# Homo sapiens CST5 – Cystatin-D

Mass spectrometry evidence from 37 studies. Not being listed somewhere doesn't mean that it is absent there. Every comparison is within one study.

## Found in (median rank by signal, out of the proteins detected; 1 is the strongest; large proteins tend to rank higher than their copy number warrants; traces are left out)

- saliva (microbial community with Homo sapiens)	#50 of 1200 (2 studies, 47 to 53)
- saliva	#43 of 520 (17 studies, middle half 26 to 58)
- dental plaque (microbial community with Homo sapiens)	#170 of 2500 (1 study)
- sputum	#210 of 1400 (4 studies, 33 to 520)
- tear fluid	#340 of 2700 (6 studies, 86 to 940)
- buccal epithelial cells	#180 of 440 (1 study)
- ocular surface	#440 of 1600 (1 study)
- A2780 cells	#3800 of 7300 (1 study)

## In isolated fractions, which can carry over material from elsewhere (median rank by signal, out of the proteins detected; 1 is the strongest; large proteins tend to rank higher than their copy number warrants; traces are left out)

- SW480 cells, culture medium	#100 of 3700 (2 studies, 98 to 110)
- salivary pellicle, 3-min pellicle	#66 of 350 (1 study)
- saliva, extracellular vesicles	#160 of 900 (2 studies, 100 to 220)
- salivary pellicle, pellicle	#120 of 430 (1 study)

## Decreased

- SW620 vs SW480 cells — human SW620 colorectal adenocarcinoma cells vs human SW480 colorectal adenocarcinoma cells — 1.8-fold (n=3)